**PLSCR2, Phospholipid scramblase 2 in Bos taurus**

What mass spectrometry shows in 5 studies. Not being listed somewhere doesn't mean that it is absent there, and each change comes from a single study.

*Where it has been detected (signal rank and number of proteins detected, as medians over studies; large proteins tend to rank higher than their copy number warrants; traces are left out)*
myoblasts | #1600 of 4800 (1 study)
granulosa cells | #2600 of 4100 (1 study)

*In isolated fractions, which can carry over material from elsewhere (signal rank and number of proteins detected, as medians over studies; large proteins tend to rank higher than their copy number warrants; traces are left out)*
uterine fluid, extracellular vesicles | #110 of 2100 (1 study)
milk, extracellular vesicles | #99 of 500 (1 study)
seminal plasma, extracellular vesicles | #280 of 1800 (1 study)